## Picolinic acid

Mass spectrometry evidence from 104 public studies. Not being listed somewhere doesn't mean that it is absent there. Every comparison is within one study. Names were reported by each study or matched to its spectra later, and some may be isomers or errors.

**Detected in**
* blood plasma (Homo sapiens) — 17 studies
* blood plasma (Mus musculus) — 7 studies
* blood serum (Mus musculus) — 7 studies
* blood serum (Homo sapiens) — 6 studies
* feces (Homo sapiens) — 5 studies
* liver (Mus musculus) — 5 studies
* cerebrospinal fluid (Homo sapiens) — 4 studies
* urine (Homo sapiens) — 4 studies
* feces (Mus musculus) — 4 studies
* bone marrow-derived macrophages (Mus musculus) — 4 studies
* cecal contents (Mus musculus) — 3 studies
* heart (Mus musculus) — 3 studies
* liver (Homo sapiens) — 2 studies
* red blood cells (Homo sapiens) — 2 studies
* kidney (Mus musculus) — 2 studies
* peritoneal macrophages (Mus musculus) — 2 studies
* brain (Mus musculus) — 2 studies
* colon contents (Mus musculus) — 2 studies
* whole animal (Aphaenogaster picea) — 1 study
* inflorescence (Arabidopsis thaliana) — 1 study
* leaf (Arabidopsis thaliana) — 1 study
* root (Arabidopsis thaliana) — 1 study
* blood plasma (Bos taurus) — 1 study
* uterine fluid (Bos taurus) — 1 study
* whole animal (Caenorhabditis elegans) — 1 study
* protonema (Ceratodon purpureus) — 1 study
* mother bulb (Corydalis yanhusuo) — 1 study
* son bulb (Corydalis yanhusuo) — 1 study
* root (Cynodon transvaalensis with Belonolaimus longicaudatus) — 1 study
* fruit (Eriobotrya japonica) — 1 study
* cultured cells (Escherichia coli) — 1 study
* blood serum (Homo sapiens with Plasmodium falciparum) — 1 study
* induced neurons (Homo sapiens) — 1 study
* glioblastoma cells (Homo sapiens) — 1 study
* U2OS cells (Homo sapiens) — 1 study
* BT-474 cells (Homo sapiens) — 1 study
* MDA-MB-453 cells (Homo sapiens) — 1 study
* BT-549 cells (Homo sapiens) — 1 study
* blood (Homo sapiens) — 1 study
* saliva (Homo sapiens) — 1 study
* platelets (Homo sapiens) — 1 study
* A375 cells (Homo sapiens) — 1 study
* A375-VR cells (Homo sapiens) — 1 study
* red blood cells (Homo sapiens with Babesia divergens) — 1 study
* clear cell renal cell carcinoma (Homo sapiens) — 1 study
* kidney (Homo sapiens) — 1 study
* MDS-L cells (Homo sapiens) — 1 study
* juvenile (Metacarcinus magister) — 1 study
* hypothalamus (Mus musculus) — 1 study
* nucleus accumbens (Mus musculus) — 1 study
* cecal contents (Mus musculus with Clostridioides difficile) — 1 study
* tumor interstitial fluid (Mus musculus) — 1 study
* cecal contents (Mus musculus with Clostridium sporogenes) — 1 study
* feces (Mus musculus with Clostridium sporogenes) — 1 study
* urine (Mus musculus) — 1 study
* blood plasma (Mus musculus with Plasmodium chabaudi) — 1 study
* macrophages (Mus musculus) — 1 study
* macrophages (Mus musculus with Homo sapiens) — 1 study
* peritoneal macrophages (Mus musculus with Homo sapiens) — 1 study
* red blood cells (Mus musculus) — 1 study
* duodenum (Mus musculus) — 1 study
* cecum (Mus musculus with Escherichia coli) — 1 study
* cecum (Mus musculus) — 1 study
* cerebral cortex (Mus musculus) — 1 study
* tumor-associated myeloid cells (Mus musculus) — 1 study
* spleen and lymph node CD8+ T cells (Mus musculus) — 1 study
* hippocampus (Mus musculus) — 1 study
* MEL cells (Mus musculus) — 1 study
* colon mucosa (Mus musculus) — 1 study
* stomach contents (Mus musculus) — 1 study
* mid small intestine contents (Mus musculus) — 1 study
* distal small intestine contents (Mus musculus) — 1 study
* feces (Mus musculus with Limosilactobacillus reuteri) — 1 study
* spleen (Mus musculus) — 1 study
* bone marrow-derived macrophages (Mus musculus with Escherichia coli) — 1 study
* rumen fluid (Ovis aries) — 1 study
* blood plasma (Rattus norvegicus) — 1 study
* cultured cells (Saccharomyces cerevisiae) — 1 study
* flag leaf (Triticum aestivum) — 1 study
* endosperm (Zea mays) — 1 study
* kernel (Zea mays) — 1 study
* stromatolite mat (microbial community) — 1 study
* dental plaque (microbial community with Homo sapiens) — 1 study
* sea ice (microbial community) — 1 study
* feces (microbial community with Canis lupus familiaris) — 1 study
* feces (microbial community with Mus musculus) — 1 study
* feces (microbial community with Homo sapiens) — 1 study

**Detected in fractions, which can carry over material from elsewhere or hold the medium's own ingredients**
* cultured cells, ethyl acetate extract of culture broth (Escherichia coli) — 1 study
* BT-549 cells, culture medium (Homo sapiens) — 1 study
* culture medium (Homo sapiens) — 1 study
* SUM159PT cells, culture medium (Homo sapiens) — 1 study
* erythrocyte culture medium, culture medium (Homo sapiens) — 1 study
* erythrocyte culture medium, culture medium (Homo sapiens with Babesia divergens) — 1 study
* reactor water, culture medium (microbial community) — 1 study

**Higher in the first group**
* blood plasma of adult patients hospitalized with suspected infection and control participants | melioidosis vs Escherichia coli infection | 2.4-fold (n=22)
* serum of adult male C57BL/6J mice | antibiotic cocktail vs normal drinking water, both exposed to air | 2-fold (n=7)
* serum of children | Plasmodium falciparum malaria vs before infection | 2.3-fold (n=99)
* serum of male C57BL/6 STAM-model mice at 4 weeks of age | STZ plus high-fat diet (STAM) vs control at 4 weeks of age | 2.2-fold (n=5)
* serum of male C57BL/6 STAM-model mice at 10 weeks of age | STZ plus high-fat diet (STAM) vs control at 10 weeks of age | 2.3-fold (n=5)
* bone marrow-derived macrophages differentiated in culture from mice | live E. coli (18 h) vs untreated, wild type | 2.9-fold (n=3)
* Saccharomyces cerevisiae cells grown in synthetic complete medium | histone H3 H113N mutant vs wild type | 2-fold (n=5)
* Saccharomyces cerevisiae cells grown in synthetic complete medium | GSH1 deletion vs wild type | 1.9-fold (n=5)
* flag leaves of stay-green bread wheat genotype | high temperature vs control temperature, 10 days | 1.6-fold (n=6)
* red blood cells of mice | 9 Gy irradiation vs not irradiated, after saline infusion | 2.6-fold (n=4)
* red blood cells of mice | 10 Gy irradiation vs not irradiated, after saline infusion | 1.8-fold (n=4)
* red blood cells of mice | 11 Gy irradiation vs not irradiated, after saline infusion | 2.6-fold (n=4)
* urine of Korean children | propylparaben exposure vs control | 1.8-fold (n=91)

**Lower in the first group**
* serum of adult male C57BL/6J mice | offspring high-fat diet vs control diet, mothers on control diet | 1.6-fold (n=7)
* bone marrow-derived macrophages differentiated in culture from mice | heat-killed vs live E. coli (18 h), wild type | 1.6-fold (n=7)
* bone marrow-derived macrophages differentiated in culture from mice | heat-killed vs live E. coli (6 h), wild type | 3.2-fold (n=7)
* cecal content of cefoperazone-treated adult C57BL/6 mice | 30 h after C. difficile challenge vs before challenge | 1.8-fold (n=7)
* luminal contents of the cecum of C57BL/6 mice | amoxicillin vs vehicle | 2.7-fold (n=6)
* luminal contents of the colon of C57BL/6 mice | amoxicillin vs vehicle | 4-fold (n=5)
* stool of mice | 11 Gy irradiation vs not irradiated, both after saline infusion | 2.6-fold (n=4)
* liver of adult mice | iron dextran infusion vs saline infusion, without irradiation | 2.1-fold (n=4)
* liver of aged mice vs liver of aged C57BL/6 mice | Berkeley sickle cell model vs wild type | 2-fold (n=8)
* mother bulbs of field-grown Corydalis yanhusuo | maturity period vs expansion period | 2.8-fold (n=3)
* son bulbs of field-grown Corydalis yanhusuo | maturity period vs expansion period | 6-fold (n=3)
* spleen of aged C57BL/6 mice | Berkeley sickle cell disease model vs wild type | 1.7-fold (n=8)
* spleen of aged C57BL/6 mice | HbbTh3/+ beta-thalassemia model vs wild type | 2.5-fold (n=9)
* urine of adults with lupus nephritis vs urine of healthy adults | membranous lupus nephritis (class V) vs healthy control | 2-fold (n=33)
* urine of adults with lupus nephritis vs urine of healthy adults | proliferative lupus nephritis (class III/IV) vs healthy control | 1.6-fold (n=31)

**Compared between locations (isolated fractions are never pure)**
* Mus musculus | kidney vs liver | 1.7-fold lower (n=3)
* Corydalis yanhusuo | son bulb vs mother bulb, expansion period | 1.8-fold higher (n=3)
* Mus musculus | tumor interstitial fluid vs plasma | 18-fold higher (n=14)